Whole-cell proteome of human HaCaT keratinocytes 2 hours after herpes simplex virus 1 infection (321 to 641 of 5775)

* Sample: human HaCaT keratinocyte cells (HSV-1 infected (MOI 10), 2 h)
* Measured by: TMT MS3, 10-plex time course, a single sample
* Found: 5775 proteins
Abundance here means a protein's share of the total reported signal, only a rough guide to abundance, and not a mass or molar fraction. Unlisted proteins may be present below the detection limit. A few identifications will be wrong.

gene	description	amount (%)
RPL9	Large ribosomal subunit protein uL6	0.059
MDH1	Malate dehydrogenase, cytoplasmic	0.059
COPG1	Coatomer subunit gamma-1	0.059
HNRNPL	Heterogeneous nuclear ribonucleoprotein L	0.058
RPA1	Replication protein A 70 kDa DNA-binding subunit	0.058
EIF2S3	Eukaryotic translation initiation factor 2 subunit 3	0.058
PRDX5	Peroxiredoxin-5, mitochondrial	0.058
PSMA7	Proteasome subunit alpha type-7	0.058
MYL6	Myosin light polypeptide 6	0.058
SCEL	Sciellin	0.058
IARS1	Isoleucine--tRNA ligase, cytoplasmic	0.058
RPL10A	Large ribosomal subunit protein uL1	0.058
LRRFIP1	Leucine-rich repeat flightless-interacting protein 1	0.058
TRAP1	Heat shock protein 75 kDa, mitochondrial	0.057
PGK2	Phosphoglycerate kinase 2	0.057
RPL12	Large ribosomal subunit protein uL11	0.057
UBR4	E3 ubiquitin-protein ligase UBR4	0.057
GOLGA4	Golgin subfamily A member 4	0.057
NUP214	Nuclear pore complex protein Nup214	0.057
RPS4X	Small ribosomal subunit protein eS4, X isoform	0.057
SLC25A5	ADP/ATP translocase 2	0.056
SLC25A24	Mitochondrial adenyl nucleotide antiporter SLC25A24	0.056
SERPINB2	Plasminogen activator inhibitor 2	0.056
RPS7	Small ribosomal subunit protein eS7	0.056
GSN	Gelsolin	0.056
NOP2	28S rRNA (cytosine(4447)-C(5))-methyltransferase	0.055
EPB41L1	Band 4.1-like protein 1	0.055
PRMT1	Protein arginine N-methyltransferase 1	0.055
NUP153	Nuclear pore complex protein Nup153	0.055
OLA1	Obg-like ATPase 1	0.055
RBBP7	Histone-binding protein RBBP7	0.055
PSMA3	Proteasome subunit alpha type-3	0.055
HUWE1	E3 ubiquitin-protein ligase HUWE1	0.055
RPLP2	Large ribosomal subunit protein P2	0.055
ANXA2	Annexin A2	0.055
PPP2R1A	Serine/threonine-protein phosphatase 2A 65 kDa regulatory subunit A alpha isoform	0.055
BCLAF1	Bcl-2-associated transcription factor 1	0.055
NNT	NAD(P) transhydrogenase, mitochondrial	0.055
HK1	Hexokinase-1	0.054
NSUN2	RNA cytosine C(5)-methyltransferase NSUN2	0.054
YWHAB	14-3-3 protein beta/alpha	0.054
OPA1	Dynamin-like GTPase OPA1, mitochondrial	0.054
HP1BP3	Heterochromatin protein 1-binding protein 3	0.054
MARCKS	Myristoylated alanine-rich C-kinase substrate	0.054
DEK	Protein DEK	0.054
PRDX6	Peroxiredoxin-6	0.053
ITGB4	Integrin beta-4	0.053
ANLN	Anillin	0.053
LRRC59	Leucine-rich repeat-containing protein 59	0.053
MTA2	Metastasis-associated protein MTA2	0.053
IDH1	Isocitrate dehydrogenase [NADP] cytoplasmic	0.053
TPM4	Tropomyosin alpha-4 chain	0.053
CKMT1A	Creatine kinase U-type, mitochondrial	0.053
SPAG9	C-Jun-amino-terminal kinase-interacting protein 4	0.053
DDX18	ATP-dependent RNA helicase DDX18	0.053
NAT10	RNA cytidine acetyltransferase	0.052
TOP2B	DNA topoisomerase 2-beta	0.052
CNDP2	Cytosolic non-specific dipeptidase	0.052
PDS5B	Sister chromatid cohesion protein PDS5 homolog B	0.052
DHX15	ATP-dependent RNA helicase DHX15	0.052
EIF4A2	Eukaryotic initiation factor 4A-II	0.052
MCM4	DNA replication licensing factor MCM4	0.052
DNAJB1	DnaJ homolog subfamily B member 1	0.052
EIF3D	Eukaryotic translation initiation factor 3 subunit D	0.052
EIF3I	Eukaryotic translation initiation factor 3 subunit I	0.051
CLIP1	CAP-Gly domain-containing linker protein 1	0.051
RPS17	Small ribosomal subunit protein eS17	0.051
MCM7	DNA replication licensing factor MCM7	0.051
PRPF19	Pre-mRNA-processing factor 19	0.051
SERPINH1	Serpin H1	0.051
RPS19	Small ribosomal subunit protein eS19	0.051
RANGAP1	Ran GTPase-activating protein 1	0.051
RPL10	Large ribosomal subunit protein uL16	0.051
PSMD12	26S proteasome non-ATPase regulatory subunit 12	0.051
ST13	Hsc70-interacting protein	0.051
CNOT1	CCR4-NOT transcription complex subunit 1	0.051
MYO1C	Unconventional myosin-Ic	0.051
RIF1	Telomere-associated protein RIF1	0.051
FUBP1	Far upstream element-binding protein 1	0.051
POLR2A	DNA-directed RNA polymerase II subunit RPB1	0.051
UPF1	Regulator of nonsense transcripts 1	0.051
NHERF1	Na(+)/H(+) exchange regulatory cofactor NHE-RF1	0.051
ALDH1A3	Retinaldehyde dehydrogenase 3	0.051
PTGES3	Prostaglandin E synthase 3	0.05
RPL17	Large ribosomal subunit protein uL22	0.05
LDHB	L-lactate dehydrogenase B chain	0.05
PRDX2	Peroxiredoxin-2	0.05
LAMA3	Laminin subunit alpha-3	0.05
LAMB3	Laminin subunit beta-3	0.05
HNRNPA1	Heterogeneous nuclear ribonucleoprotein A1	0.05
RPS15A	Small ribosomal subunit protein uS8	0.05
MYO1E	Unconventional myosin-Ie	0.05
SUCLA2	Succinate--CoA ligase [ADP-forming] subunit beta, mitochondrial	0.05
RPS12	Small ribosomal subunit protein eS12	0.05
ITGA2	Integrin alpha-2	0.05
USP7	Ubiquitin carboxyl-terminal hydrolase 7	0.05
SUPT6H	Transcription elongation factor SPT6	0.049
ROCK2	Rho-associated protein kinase 2	0.049
SNRPD2	Small nuclear ribonucleoprotein Sm D2	0.049
SET	Protein SET	0.049
SNW1	SNW domain-containing protein 1	0.049
PUM3	Pumilio homolog 3	0.049
PPP1R12A	Protein phosphatase 1 regulatory subunit 12A	0.049
CCAR2	Cell cycle and apoptosis regulator protein 2	0.049
CRYBG1	Beta/gamma crystallin domain-containing protein 1	0.049
COPB1	Coatomer subunit beta	0.049
LGALS3	Galectin-3	0.049
MCM5	DNA replication licensing factor MCM5	0.049
PRPF3	U4/U6 small nuclear ribonucleoprotein Prp3	0.049
XPO1	Exportin-1	0.048
CDC37	Hsp90 co-chaperone Cdc37	0.048
PNPT1	Polyribonucleotide nucleotidyltransferase 1, mitochondrial	0.048
SSRP1	FACT complex subunit SSRP1	0.048
ALDH9A1	4-trimethylaminobutyraldehyde dehydrogenase	0.048
PAICS	Bifunctional phosphoribosylaminoimidazole carboxylase/phosphoribosylaminoimidazole succinocarboxamide synthetase	0.048
TNPO1	Transportin-1	0.048
KIF11	Kinesin-like protein KIF11	0.048
QARS1	Glutamine--tRNA ligase	0.048
RPL8	Large ribosomal subunit protein uL2	0.048
ANXA5	Annexin A5	0.048
RPL15	Large ribosomal subunit protein eL15	0.048
GTF2I	General transcription factor II-I	0.048
PHB2	Prohibitin-2	0.048
RRP12	RRP12-like protein	0.047
MARS1	Methionine--tRNA ligase, cytoplasmic	0.047
RECQL	ATP-dependent DNA helicase Q1	0.047
KLC1	Kinesin light chain 1	0.047
ACTBL2	Beta-actin-like protein 2	0.047
WBP11	WW domain-binding protein 11	0.047
UBTF	Nucleolar transcription factor 1	0.047
GANAB	Neutral alpha-glucosidase AB	0.047
UBA2	SUMO-activating enzyme subunit 2	0.047
CARS1	Cysteine--tRNA ligase, cytoplasmic	0.047
EIF5A	Eukaryotic translation initiation factor 5A-1	0.047
ROCK1	Rho-associated protein kinase 1	0.046
KHDRBS1	KH domain-containing, RNA-binding, signal transduction-associated protein 1	0.046
SWAP70	Switch-associated protein 70	0.046
EEF1B2	Elongation factor 1-beta	0.046
CDH1	Cadherin-1	0.046
EIF4A3	Eukaryotic initiation factor 4A-III	0.046
CHD4	Chromodomain-helicase-DNA-binding protein 4	0.046
IPO5	Importin-5	0.046
TRIM25	E3 ubiquitin/ISG15 ligase TRIM25	0.046
RDX	Radixin	0.046
GLOD4	Glyoxalase domain-containing protein 4	0.046
YWHAG	14-3-3 protein gamma	0.045
RPL31	Large ribosomal subunit protein eL31	0.045
MVP	Major vault protein	0.045
TFAM	Transcription factor A, mitochondrial	0.045
DDX24	ATP-dependent RNA helicase DDX24	0.045
RPL30	Large ribosomal subunit protein eL30	0.045
RUVBL1	RuvB-like 1	0.045
NIBAN2	Protein Niban 2	0.045
PAFAH1B1	Platelet-activating factor acetylhydrolase IB subunit beta	0.045
DKC1	H/ACA ribonucleoprotein complex subunit DKC1	0.045
SEPTIN7	Septin-7	0.045
VAPB	Vesicle-associated membrane protein-associated protein B/C	0.045
ETFA	Electron transfer flavoprotein subunit alpha, mitochondrial	0.045
G3BP1	Ras GTPase-activating protein-binding protein 1	0.045
RSL1D1	Ribosomal L1 domain-containing protein 1	0.045
CS	Citrate synthase, mitochondrial	0.045
CKAP4	Cytoskeleton-associated protein 4	0.045
ARPC1B	Actin-related protein 2/3 complex subunit 1B	0.045
BAIAP2	BAR/IMD domain-containing adapter protein 2	0.044
PSMD11	26S proteasome non-ATPase regulatory subunit 11	0.044
ASS1	Argininosuccinate synthase	0.044
NOP56	Nucleolar protein 56	0.044
CAV1	Caveolin-1	0.044
ATP5F1C	ATP synthase F(1) complex subunit gamma, mitochondrial	0.044
ADH5	Alcohol dehydrogenase class-3	0.044
RARS1	Arginine--tRNA ligase, cytoplasmic	0.044
DDX46	Probable ATP-dependent RNA helicase DDX46	0.044
S100A10	Protein S100-A10	0.044
MCM3	DNA replication licensing factor MCM3	0.044
SNRNP70	U1 small nuclear ribonucleoprotein 70 kDa	0.044
OGDH	2-oxoglutarate dehydrogenase complex component E1	0.044
RBM28	RNA-binding protein 28	0.044
RPL26	Large ribosomal subunit protein uL24	0.044
KIF4A	Chromosome-associated kinesin KIF4A	0.044
DSG3	Desmoglein-3	0.043
TRMT10C	tRNA methyltransferase 10 homolog C	0.043
SMARCA1	SWI/SNF-related matrix-associated actin-dependent regulator of chromatin subfamily A member 1	0.043
SON	Protein SON	0.043
RPL14	Large ribosomal subunit protein eL14	0.043
AK2	Adenylate kinase 2, mitochondrial	0.043
MCM6	DNA replication licensing factor MCM6	0.043
CSRP1	Cysteine and glycine-rich protein 1	0.043
TP53BP1	TP53-binding protein 1	0.043
IDE	Insulin-degrading enzyme	0.043
GSTO1	Glutathione S-transferase omega-1	0.043
LARS1	Leucine--tRNA ligase, cytoplasmic	0.043
S100A2	Protein S100-A2	0.043
SRRT	Serrate RNA effector molecule homolog	0.043
IFI16	Gamma-interferon-inducible protein 16	0.043
NPEPPS	Puromycin-sensitive aminopeptidase	0.043
CUL4B	Cullin-4B	0.043
ZNF638	Zinc finger protein 638	0.043
RPS24	Small ribosomal subunit protein eS24	0.043
DNM1L	Dynamin-1-like protein	0.043
FH	Fumarate hydratase, mitochondrial	0.043
DDX19B	ATP-dependent RNA helicase DDX19B	0.043
PUF60	Poly(U)-binding-splicing factor PUF60	0.043
SF3A1	Splicing factor 3A subunit 1	0.042
TGFBI	Transforming growth factor-beta-induced protein ig-h3	0.042
RPS5	Small ribosomal subunit protein uS7	0.042
RPS8	Small ribosomal subunit protein eS8	0.042
HNRNPF	Heterogeneous nuclear ribonucleoprotein F	0.042
ACADVL	Very long-chain specific acyl-CoA dehydrogenase, mitochondrial	0.042
LARP1	La-related protein 1	0.042
ESF1	ESF1 homolog	0.042
RAB7A	Ras-related protein Rab-7a	0.042
P4HA1	Prolyl 4-hydroxylase subunit alpha-1	0.042
RALY	RNA-binding protein Raly	0.042
ERH	Enhancer of rudimentary homolog	0.042
ANXA4	Annexin A4	0.042
VPS35	Vacuolar protein sorting-associated protein 35	0.042
KNL1	Outer kinetochore KNL1 complex subunit KNL1	0.042
BZW2	eIF5-mimic protein 1	0.042
ARHGDIB	Rho GDP-dissociation inhibitor 2	0.042
NSF	Vesicle-fusing ATPase	0.042
EIF5	Eukaryotic translation initiation factor 5	0.042
KPNB1	Importin subunit beta-1	0.042
ALDH3A2	Aldehyde dehydrogenase family 3 member A2	0.041
SBDS	Ribosome maturation protein SBDS	0.041
HNRNPDL	Heterogeneous nuclear ribonucleoprotein D-like	0.041
NIBAN1	Protein Niban 1	0.041
CAPN1	Calpain-1 catalytic subunit	0.041
SART3	Spliceosome associated factor 3, U4/U6 recycling protein	0.041
CLIC1	Chloride intracellular channel protein 1	0.041
PSMD14	26S proteasome non-ATPase regulatory subunit 14	0.041
SRPRA	Signal recognition particle receptor subunit alpha	0.041
THOP1	Thimet oligopeptidase	0.041
AHCTF1	Protein ELYS	0.041
AIMP1	Aminoacyl tRNA synthase complex-interacting multifunctional protein 1	0.041
UTP20	Small subunit processome component 20 homolog	0.041
SRP72	Signal recognition particle subunit SRP72	0.041
WDR1	WD repeat-containing protein 1	0.041
FKBP3	Peptidyl-prolyl cis-trans isomerase FKBP3	0.041
CAT	Catalase	0.041
RPL11	Large ribosomal subunit protein uL5	0.041
RPL36AL	Ribosomal protein eL42-like	0.041
HADHB	Trifunctional enzyme subunit beta, mitochondrial	0.041
WDHD1	WD repeat and HMG-box DNA-binding protein 1	0.041
CAPRIN1	Caprin-1	0.041
UTP14A	U3 small nucleolar RNA-associated protein 14 homolog A	0.041
GLG1	Golgi apparatus protein 1	0.041
SHMT2	Serine hydroxymethyltransferase, mitochondrial	0.041
CAPZB	F-actin-capping protein subunit beta	0.041
PSME2	Proteasome activator complex subunit 2	0.04
MCM2	DNA replication licensing factor MCM2	0.04
NQO1	NAD(P)H dehydrogenase [quinone] 1	0.04
VDAC3	Non-selective voltage-gated ion channel VDAC3	0.04
PGM2	Phosphopentomutase	0.04
FLII	Protein flightless-1 homolog	0.04
ETFB	Electron transfer flavoprotein subunit beta	0.04
EXOSC10	Exosome complex component 10	0.04
MTREX	Exosome RNA helicase MTR4	0.04
YWHAQ	14-3-3 protein theta	0.04
GFM1	Elongation factor G, mitochondrial	0.04
PKP2	Plakophilin-2	0.04
NCKAP1	Nck-associated protein 1	0.04
RBM25	RNA-binding protein 25	0.04
PRPF40A	Pre-mRNA-processing factor 40 homolog A	0.04
PRKCSH	Glucosidase 2 subunit beta	0.04
ANP32B	Acidic leucine-rich nuclear phosphoprotein 32 family member B	0.04
CAPG	Macrophage-capping protein	0.04
PPP1R10	Serine/threonine-protein phosphatase 1 regulatory subunit 10	0.04
COTL1	Coactosin-like protein	0.04
UBAP2L	Ubiquitin-associated protein 2-like	0.039
MYO6	Unconventional myosin-VI	0.039
GIGYF2	GRB10-interacting GYF protein 2	0.039
RPL28	Large ribosomal subunit protein eL28	0.039
PSMA5	Proteasome subunit alpha type-5	0.039
HEATR1	HEAT repeat-containing protein 1	0.039
ACAT1	Acetyl-CoA acetyltransferase, mitochondrial	0.039
FDPS	Farnesyl pyrophosphate synthase	0.039
RNF20	E3 ubiquitin-protein ligase BRE1A	0.039
DLG1	Disks large homolog 1	0.039
IMPDH2	Inosine-5'-monophosphate dehydrogenase 2	0.039
FEN1	Flap endonuclease 1	0.039
DIS3	Exosome complex exonuclease RRP44	0.039
DCTN1	Dynactin subunit 1	0.039
USP9X	Ubiquitin carboxyl-terminal hydrolase 9X	0.039
ACTR3	Actin-related protein 3	0.039
RPS4Y2	Small ribosomal subunit protein eS4, Y isoform 2	0.039
NUP98	Nuclear pore complex protein Nup98-Nup96	0.039
PDS5A	Sister chromatid cohesion protein PDS5 homolog A	0.039
GOT1	Aspartate aminotransferase, cytoplasmic	0.039
PITPNB	Phosphatidylinositol transfer protein beta isoform	0.039
ECHS1	Enoyl-CoA hydratase, mitochondrial	0.039
CIP2A	Protein CIP2A	0.039
DLD	Dihydrolipoyl dehydrogenase, mitochondrial	0.039
RPL34	Large ribosomal subunit protein eL34	0.039
SH3GL1	Endophilin-A2	0.039
SAE1	SUMO-activating enzyme subunit 1	0.039
ATAD3B	ATPase family AAA domain-containing protein 3B	0.039
SNX1	Sorting nexin-1	0.039
RPL19	Large ribosomal subunit protein eL19	0.038
CIAPIN1	Anamorsin	0.038
CENPF	Centromere protein F	0.038
PAK2	Serine/threonine-protein kinase PAK 2	0.038
TOMM34	Mitochondrial import receptor subunit TOM34	0.038
POLR1A	DNA-directed RNA polymerase I subunit RPA1	0.038
PSMC4	26S proteasome regulatory subunit 6B	0.038
HSDL2	Hydroxysteroid dehydrogenase-like protein 2	0.038
RPS13	Small ribosomal subunit protein uS15	0.038
TMPO	Lamina-associated polypeptide 2, isoform alpha	0.038
ECPAS	Proteasome adapter and scaffold protein ECM29	0.038
RCC2	Protein RCC2	0.038
UFL1	E3 UFM1-protein ligase 1	0.038
HMGA1	High mobility group protein HMG-I/HMG-Y	0.038
SRPRB	Signal recognition particle receptor subunit beta	0.038
CA2	Carbonic anhydrase 2	0.038
OSBP	Oxysterol-binding protein 1	0.038
SUB1	Activated RNA polymerase II transcriptional coactivator p15	0.038
PSMD3	26S proteasome non-ATPase regulatory subunit 3	0.038
DST	Dystonin	0.038
VPS4B	Vacuolar protein sorting-associated protein 4B	0.038
MSH6	DNA mismatch repair protein Msh6	0.038
MAPRE1	Microtubule-associated protein RP/EB family member 1	0.038
MYO18A	Unconventional myosin-XVIIIa	0.037